Very long-chain specific acyl-CoA dehydrogenase, mitochondrial (ACADVL), Homo sapiens [P49748] (entries 1 to 255 of 1277)

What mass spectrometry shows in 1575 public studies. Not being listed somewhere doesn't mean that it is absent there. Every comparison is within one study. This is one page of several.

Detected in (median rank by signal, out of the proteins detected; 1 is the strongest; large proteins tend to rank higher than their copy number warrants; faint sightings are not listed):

jejunal enterocytes  rank 41 of 6200 (1 study)
right ventricle myocardium  rank 29 of 2600 (1 study)
left ventricle myocardium  rank 30 of 2700 (3 studies, 22 to 250)
myocardium  rank 34 of 2800 (1 study)
left ventricle  rank 53 of 5000 (5 studies, 33 to 190)
left atrium  rank 58 of 5300 (1 study)
heart left ventricle  rank 45 of 3100 (5 studies, 25 to 100)
proximal tubular epithelial cells  rank 68 of 6400 (1 study)
interventricular septum  rank 63 of 5400 (1 study)
liver spheroids  rank 66 of 3700 (2 studies, 64 to 68)
small intestine epithelium  rank 33 of 890 (1 study)
jejunal mucosa  rank 90 of 6400 (1 study)
right atrium  rank 84 of 5200 (2 studies, 48 to 120)
myospheres  rank 62 of 2500 (1 study)
enteroids  rank 110 of 6300 (1 study)
prostate tumor orthograft (Homo sapiens with Mus musculus)  rank 75 of 3000 (1 study)
soleus muscle  rank 96 of 4700 (2 studies, 92 to 100)
synovial membrane  rank 120 of 7000 (1 study)
TT cells  rank 130 of 8100 (1 study)
CD4+ CAR-T cells  rank 110 of 5100 (1 study)
granulosa cells  rank 98 of 4000 (4 studies, 85 to 320)
adrenal gland  rank 120 of 6300 (3 studies, 76 to 290)
NCI-H660 cells  rank 150 of 9500 (1 study)
heart  rank 80 of 2400 (6 studies, 66 to 180)
cultured adipocytes  rank 130 of 6000 (1 study)
brown adipocytes  rank 93 of 3100 (1 study)
SW1710 cells  rank 85 of 2500 (1 study)
chorionic villi  rank 60 of 1100 (2 studies, 41 to 79)
N/TERT-1 keratinocytes  rank 150 of 6900 (1 study)
intestinal organoid monolayers (Homo sapiens with microbial community)  rank 150 of 6300 (1 study)
kidney tubulointerstitium  rank 150 of 6800 (1 study)
left atrial appendage  rank 87 of 2200 (1 study)
HSMM-C3 cells  rank 120 of 4100 (1 study)
skeletal muscle fibers  rank 87 of 2200 (7 studies, 45 to 130)
craniopharyngioma  rank 110 of 3600 (1 study)
SU.86.86 cells  rank 170 of 7900 (1 study)
Hs 578T cells  rank 150 of 5600 (2 studies, 86 to 200)
hepatic stellate cells  rank 160 of 6400 (1 study)
cervical squamous cell carcinoma cells  rank 160 of 6300 (1 study)
jejunal enteroids  rank 160 of 6700 (1 study)
LS1034 cells  rank 180 of 7900 (1 study)
type 1 skeletal muscle fibers  rank 87 of 1900 (1 study)
HBLAK cells  rank 99 of 2400 (1 study)
adipocytes  rank 120 of 3700 (2 studies, 120 to 130)
mesangial cells  rank 170 of 6800 (1 study)
colon goblet cells  rank 170 of 6800 (1 study)
occipital artery  rank 140 of 4200 (1 study)
MDA-MB-435 cells  rank 96 of 2000 (1 study)
hepatocytes  rank 130 of 3500 (7 studies, 72 to 270)
transplanted colon organoids  rank 150 of 4700 (1 study)
LNCaP AI cells  rank 180 of 6700 (1 study)
Hep3B2.1-7 cells  rank 180 of 6600 (1 study)
adrenal medulla  rank 110 of 2400 (1 study)
NCI-H292 cells  rank 100 of 2000 (1 study)
KYSE-270 cells  rank 200 of 8300 (1 study)
type 2 skeletal muscle fibers  rank 99 of 1900 (1 study)
endometrium  rank 140 of 4000 (1 study)
ReN-derived astrocytes  rank 110 of 2300 (1 study)
muscle-tendon tissue  rank 130 of 3000 (1 study)
differentiated neurons  rank 130 of 3200 (1 study)
renal proximal tubular epithelial cells  rank 200 of 7500 (1 study)
AML blasts  rank 180 of 5800 (2 studies, 150 to 210)
KURAMOCHI cells  rank 170 of 5100 (1 study)
acute myeloid leukemia cells  rank 160 of 4300 (1 study)
placental villi (Homo sapiens with Zika virus)  rank 140 of 3200 (1 study)
mature monocyte-derived dendritic cells (Homo sapiens with human herpesvirus 2)  rank 150 of 3800 (1 study)
peripheral blood leukemia cells  rank 180 of 5600 (3 studies, 140 to 210)
skeletal muscle  rank 110 of 2100 (17 studies, middle half 94 to 140)
peripheral blood AML blasts  rank 180 of 5500 (1 study)
right atrial appendage  rank 150 of 3900 (1 study)
renal proximal tubular epithelial cells (Homo sapiens with BK polyomavirus)  rank 220 of 7500 (1 study)
valve interstitial cells  rank 220 of 7600 (1 study)
DKFZ-BT66 cells  rank 190 of 5700 (1 study)
kidney cortex  rank 170 of 4600 (2 studies, 140 to 200)
intestinal epithelial cell monolayers  rank 190 of 5500 (1 study)
VM-Cub-1 cells  rank 120 of 2400 (1 study)
HCC827 cells  rank 170 of 4500 (2 studies, 90 to 250)
LS180 cells  rank 270 of 11000 (1 study)
BT-20 cells  rank 200 of 6000 (2 studies, 130 to 270)
bladder cancer cell lines  rank 180 of 4900 (1 study)
placental villi  rank 150 of 3200 (1 study)
podocytes  rank 140 of 2700 (2 studies, 99 to 180)
HepaRG cells  rank 130 of 2200 (3 studies, 56 to 230)
liver  rank 180 of 4700 (21 studies, middle half 150 to 240)
prostate tumor xenograft  rank 100 of 1500 (1 study)
fibroblasts (Homo sapiens with Human betaherpesvirus 5)  rank 220 of 6900 (1 study)
cultured cancer cells  rank 250 of 8300 (1 study)
SW1990 cells  rank 230 of 7000 (1 study)
adipose tissue mast cells  rank 150 of 3000 (1 study)
HFF-1 cells (Homo sapiens with Human betaherpesvirus 5)  rank 200 of 5100 (1 study)
tubulointerstitium  rank 100 of 1300 (1 study)
placenta  rank 110 of 1600 (3 studies, 110 to 180)
HepAD38 cells  rank 190 of 4400 (1 study)
NCM460 cells  rank 100 of 1300 (1 study)
oocytes  rank 130 of 1900 (1 study)
skin mast cells  rank 160 of 2900 (1 study)
low-grade serous ovarian carcinoma cell lines  rank 220 of 5500 (1 study)
retinal pigment epithelium  rank 260 of 7100 (1 study)
ileum  rank 180 of 3500 (1 study)
colon organoids  rank 180 of 3300 (3 studies, 110 to 1200)
UPMM2 cells  rank 170 of 3000 (1 study)
RERF-LC-KJ cells  rank 180 of 3300 (1 study)
pancreas  rank 190 of 3600 (6 studies, 76 to 370)
kidney  rank 160 of 2700 (10 studies, middle half 130 to 240)
temporal artery  rank 200 of 4200 (1 study)
kidney tubular epithelial cells  rank 300 of 9200 (1 study)
skin tumor  rank 260 of 6500 (1 study)
monocyte-derived mature dendritic cells (Homo sapiens with Human alphaherpesvirus 2)  rank 200 of 3900 (1 study)
hepatocyte spheroids  rank 180 of 3200 (3 studies, 180 to 200)
NUGC-4 cells  rank 160 of 2300 (1 study)
LNCaP cells  rank 230 of 5000 (8 studies, middle half 120 to 320)
mature monocyte-derived dendritic cells  rank 200 of 3800 (1 study)
astrocytes (Homo sapiens with Severe acute respiratory syndrome coronavirus 2)  rank 240 of 5600 (1 study)
monocyte-derived mature dendritic cells  rank 200 of 3900 (1 study)
A549-hACE2 cells  rank 270 of 6700 (1 study)
monocytes (Homo sapiens with Zika virus)  rank 180 of 2800 (1 study)
AsPC-1 cells  rank 210 of 4000 (3 studies, 120 to 300)
mitral valve  rank 180 of 3000 (1 study)
PNT1A cells  rank 250 of 5300 (1 study)
A-498 cells  rank 250 of 5300 (2 studies, 130 to 370)
THP-1 macrophages (Homo sapiens with Vaccinia virus)  rank 290 of 7200 (1 study)
tumor-associated macrophages  rank 230 of 4700 (2 studies, 120 to 350)
astrocytes (Homo sapiens with Human immunodeficiency virus 1 with Severe acute respiratory syndrome coronavirus 2)  rank 260 of 5600 (1 study)
NCI-H929 cells  rank 330 of 8500 (1 study)
Calu-3 cells  rank 310 of 7400 (2 studies, 81 to 540)
MDA-MB-468 cells  rank 270 of 5600 (5 studies, 180 to 580)
CD4+CCR6+ T cells  rank 250 of 5000 (1 study)
colon mucosa  rank 220 of 3700 (4 studies, 170 to 310)
pancreatic neuroendocrine neoplasm  rank 300 of 7000 (1 study)
gastric cancer cell lines  rank 310 of 7500 (1 study)
thoracic aorta  rank 300 of 6800 (1 study)
Huh7 cells (Homo sapiens with MERS coronavirus)  rank 300 of 6900 (1 study)
visceral adipose tissue  rank 180 of 2300 (3 studies, 130 to 530)
mammary epithelial and breast cancer cell lines  rank 240 of 4300 (1 study)
OECM-1 cells  rank 300 of 6700 (1 study)
OE19 cells  rank 210 of 3200 (1 study)
PSN1 cells  rank 350 of 8900 (1 study)
mature monocyte-derived dendritic cells (Homo sapiens with human herpesvirus 1)  rank 230 of 3800 (1 study)
LM3 cells  rank 270 of 5300 (1 study)
BJ fibroblasts  rank 190 of 2500 (1 study)
ovarian carcinoma  rank 250 of 4400 (1 study)
induced regulatory T cells  rank 220 of 3500 (1 study)
NUGC cells  rank 180 of 2200 (1 study)
pancreatic duct-like organoids  rank 280 of 5200 (2 studies, 270 to 280)
epithelium overlying fibroblastic foci  rank 190 of 2500 (1 study)
pancreatic tumor epithelium  rank 220 of 3200 (1 study)
macrophages  rank 230 of 3600 (2 studies, 110 to 350)
monocyte-derived mature dendritic cells (Homo sapiens with Human alphaherpesvirus 1)  rank 240 of 3900 (1 study)
A549 cells (Homo sapiens with Human adenovirus C serotype 5)  rank 290 of 5600 (1 study)
CD34+ bone marrow cells  rank 250 of 4100 (1 study)
A549-hACE2 cells (Homo sapiens with Severe acute respiratory syndrome coronavirus 2)  rank 320 of 6700 (1 study)
cancer-associated fibroblasts  rank 320 of 6700 (2 studies, 280 to 360)
Tig120 fibroblasts  rank 240 of 3500 (1 study)
prostate cancer organoids  rank 340 of 7100 (1 study)
Calu-3 cells (Homo sapiens with Severe acute respiratory syndrome coronavirus 2)  rank 360 of 7400 (4 studies, 120 to 550)
D283 Med cells  rank 400 of 9600 (1 study)
breast tumor  rank 270 of 4100 (7 studies, 150 to 1700)
RPMI-8226 cells  rank 290 of 4900 (3 studies, 270 to 460)
pancreatic β-like cell spheroids  rank 200 of 2400 (1 study)
organotypic epidermis  rank 340 of 6700 (1 study)
bile duct  rank 290 of 4600 (1 study)
HFFF-TERT fibroblasts (Homo sapiens with Vaccinia virus)  rank 350 of 6900 (2 studies, 350 to 360)
AML cells  rank 320 of 5800 (4 studies, 170 to 520)
honeycomb cyst airway  rank 250 of 3500 (1 study)
CD34+ hematopoietic stem/progenitor cells  rank 360 of 7000 (1 study)
colon  rank 280 of 4300 (9 studies, middle half 260 to 370)
ML-2 cells  rank 330 of 5800 (1 study)
HFFF-TERT fibroblasts  rank 360 of 6900 (2 studies, 350 to 370)
placenta barrier model  rank 370 of 7000 (1 study)
exocrine pancreas  rank 340 of 5800 (2 studies, 270 to 400)
PEO1 cells  rank 350 of 6300 (1 study)
pancreatic cancer cell lines  rank 260 of 3500 (1 study)
bone marrow plasma cells  rank 310 of 4900 (2 studies, 92 to 530)
Huh1 cells  rank 340 of 5900 (2 studies, 320 to 370)
thyroid gland  rank 280 of 4000 (3 studies, 160 to 320)
U251 cells  rank 330 of 5400 (3 studies, 280 to 410)
MCF7 and T47D cells  rank 390 of 7400 (1 study)
QH cells  rank 270 of 3500 (1 study)
bone marrow leukemic blasts  rank 210 of 2200 (1 study)
SiHa cells (Homo sapiens with Human papillomavirus type 16)  rank 290 of 3900 (1 study)
SW480 and SW620 cells  rank 280 of 3700 (1 study)
BT12 cells  rank 230 of 2400 (1 study)
HCC1937 cells  rank 300 of 4100 (1 study)
H1299 cells  rank 410 of 7300 (3 studies, 120 to 1500)
midbrain organoids  rank 380 of 6300 (1 study)
pancreatic cancer cells  rank 380 of 6300 (3 studies, 120 to 580)
1BR3-hTERT cells  rank 410 of 7400 (1 study)
CD8+ CAR-T cells  rank 380 of 6400 (1 study)
giant cell tumor of bone cells  rank 400 of 7000 (1 study)
mammary xenograft tumor (Homo sapiens with Mus musculus)  rank 440 of 8100 (1 study)
SW480 cells  rank 390 of 6500 (9 studies, middle half 360 to 480)
skin-derived mast cells  rank 310 of 4100 (1 study)
OV231 cells  rank 410 of 7200 (1 study)
A431/CCKBR cells  rank 290 of 3500 (1 study)
UPMD2 cells  rank 280 of 3200 (1 study)
2-cell embryo  rank 380 of 6100 (1 study)
germinal vesicle oocytes  rank 380 of 6000 (1 study)
metastatic tumor  rank 230 of 2100 (1 study)
cartilage chondrocytes  rank 280 of 3100 (1 study)
monocytes  rank 270 of 2900 (4 studies, 140 to 380)
leukemic stem/progenitor cells  rank 450 of 7800 (1 study)
liver metastasis  rank 420 of 7000 (1 study)
duodenum  rank 180 of 1300 (2 studies, 180 to 190)
dermal microvascular endothelial cells  rank 420 of 6700 (2 studies, 210 to 620)
primary hepatocytes  rank 360 of 4900 (3 studies, 290 to 670)
urothelial tumoroids  rank 310 of 3800 (1 study)
colon submucosa/wall  rank 280 of 3000 (1 study)
SW1463 cells  rank 470 of 8600 (1 study)
ovarian tumor  rank 440 of 7300 (3 studies, 350 to 910)
peripheral blood mononuclear cells  rank 400 of 5900 (5 studies, 260 to 750)
HCCLM3 cells  rank 390 of 5800 (1 study)
amniotic fluid cells  rank 270 of 2700 (1 study)
pancreatic tumor  rank 370 of 5100 (4 studies, 320 to 650)
iris  rank 270 of 2800 (1 study)
low-grade serous ovarian cancer cells  rank 300 of 3400 (1 study)
exocrine pancreas parenchyma  rank 260 of 2500 (1 study)
BJ-5ta cells  rank 420 of 6400 (1 study)
A375 cells  rank 390 of 5500 (15 studies, middle half 330 to 490)
activated CD4+ T cells  rank 310 of 3400 (1 study)
pleura  rank 390 of 5500 (1 study)
LX-2 cells  rank 450 of 7300 (2 studies, 390 to 510)
mobilized peripheral blood CD34+ cells  rank 480 of 8300 (1 study)
patient-derived tumoroids  rank 430 of 6600 (1 study)
nasal epithelium ALI culture  rank 350 of 4300 (1 study)
nasal epithelium ALI culture (Homo sapiens with Severe acute respiratory syndrome coronavirus 2)  rank 350 of 4300 (1 study)
terminal ileum  rank 210 of 1500 (1 study)
NCI-H838 cells  rank 300 of 3100 (1 study)
SK-N-SH cells  rank 310 of 3300 (1 study)
SET-2 cells  rank 410 of 5900 (1 study)
hepatocyte-like cells  rank 300 of 3300 (1 study)
NCI-H1975 cells  rank 400 of 5500 (2 studies, 280 to 510)
tumor  rank 420 of 6200 (1 study)
pelvis  rank 400 of 5400 (1 study)
Ewing sarcoma xenograft tumors (Homo sapiens with Mus musculus)  rank 400 of 5600 (1 study)
fibroblasts  rank 410 of 5700 (6 studies, 170 to 500)
pancreatic islets  rank 370 of 4700 (3 studies, 170 to 420)
dermal lymphatic endothelial cells  rank 370 of 4600 (1 study)
osteoblasts  rank 460 of 7100 (1 study)
SIG-M5 cells  rank 420 of 5800 (1 study)
PC-3 cells  rank 420 of 5800 (10 studies, middle half 330 to 530)
hTERT-BJ-5ta fibroblasts  rank 260 of 2300 (1 study)
HUVEC-CS cells  rank 420 of 5900 (1 study)
thyroid  rank 240 of 1900 (3 studies, 200 to 730)
small airway  rank 280 of 2600 (1 study)
epithelial cells  rank 300 of 2900 (1 study)
BT-474 cells  rank 420 of 5800 (4 studies, 150 to 870)
lung tumor  rank 380 of 4700 (5 studies, 240 to 720)
ovarian clear cell carcinoma cells  rank 440 of 6100 (1 study)
iPSC-derived retinal pigment epithelium  rank 490 of 7600 (1 study)
low-density neutrophils  rank 320 of 3200 (1 study)
esophagus  rank 300 of 2800 (6 studies, 160 to 500)
HFFF-TERT fibroblasts (Homo sapiens with human cytomegalovirus)  rank 430 of 5800 (1 study)
THP-1 cells (Homo sapiens with Semliki Forest virus)  rank 400 of 4900 (1 study)
breast  rank 270 of 2300 (6 studies, 160 to 720)
iPSC-derived cardioids  rank 390 of 4600 (1 study)